LOC100192017, D-amino-acid transaminase chloroplastic in Zea mays

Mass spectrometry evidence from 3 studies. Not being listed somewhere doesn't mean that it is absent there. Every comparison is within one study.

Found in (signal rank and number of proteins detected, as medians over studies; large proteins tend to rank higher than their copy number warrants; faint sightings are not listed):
- root [#510 of 1600 (2 studies, 420 to 610)]
- root (Zea mays with Herbaspirillum seropedicae) [#450 of 1000 (1 study)]

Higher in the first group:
- roots of maize seedlings (var. Dekalb 7815) grown in CaCl2 solution; Herbaspirillum seropedicae HRC54 inoculation vs uninoculated: 1.7× (n=3)